PRKCA (Protein kinase C), Macaca fascicularis

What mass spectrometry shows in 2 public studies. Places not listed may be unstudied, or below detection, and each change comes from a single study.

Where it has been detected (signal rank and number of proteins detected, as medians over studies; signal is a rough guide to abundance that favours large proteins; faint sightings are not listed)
spinal cord; rank 800 of 5200 (1 study)
cerebral cortex; rank 960 of 5300 (1 study)

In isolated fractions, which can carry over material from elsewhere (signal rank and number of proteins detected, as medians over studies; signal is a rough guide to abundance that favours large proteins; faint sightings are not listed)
cerebral cortex, synaptosomes; rank 970 of 7900 (1 study)